Sus scrofa UBAP2 Ubiquitin associated protein 2

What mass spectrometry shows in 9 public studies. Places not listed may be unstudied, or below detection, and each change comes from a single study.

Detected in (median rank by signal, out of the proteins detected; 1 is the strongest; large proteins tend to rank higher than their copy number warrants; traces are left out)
• skeletal muscle  #230 of 780 (1 study)
• longissimus dorsi muscle  #2100 of 5100 (1 study)
• skeletal muscle  #2000 of 3000 (1 study)
• anterior pituitary cells  #3100 of 6400 (1 study)
• pancreas  #3500 of 6500 (2 studies, 3300 to 3800)
• pancreatic ductal organoids  #4200 of 8300 (1 study)
• left ventricle  #3300 of 5000 (1 study)
• liver  #3800 of 5600 (1 study)